Mycolicibacterium smegmatis add Adenosine deaminase

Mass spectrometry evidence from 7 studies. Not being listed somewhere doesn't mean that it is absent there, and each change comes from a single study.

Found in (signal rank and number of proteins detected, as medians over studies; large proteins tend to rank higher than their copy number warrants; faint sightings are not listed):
cultured cells [#470 of 3200 (6 studies, 280 to 800)]

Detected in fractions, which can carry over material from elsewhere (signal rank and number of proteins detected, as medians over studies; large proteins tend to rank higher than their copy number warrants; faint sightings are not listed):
cultured cells, soluble fraction [#310 of 1600 (1 study)]
cultured cells, ribosomes [#880 of 3100 (1 study)]

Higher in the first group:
heat shock 45 °C for 3 h vs 37 °C, wild type, in Mycolicibacterium smegmatis MC2 155 cultures grown in 7H9 medium: 1.7x (n=3)